== Nuclear protein localization protein 4 (npl4) in Neurospora crassa ==

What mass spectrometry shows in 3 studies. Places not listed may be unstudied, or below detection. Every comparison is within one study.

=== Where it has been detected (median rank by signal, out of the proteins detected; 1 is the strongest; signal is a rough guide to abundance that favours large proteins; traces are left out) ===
conidia — rank 1300 of 3600 (1 study)
cultured cells — rank 1500 of 3200 (2 studies, 1200 to 1800)
mycelium — rank 1900 of 3600 (1 study)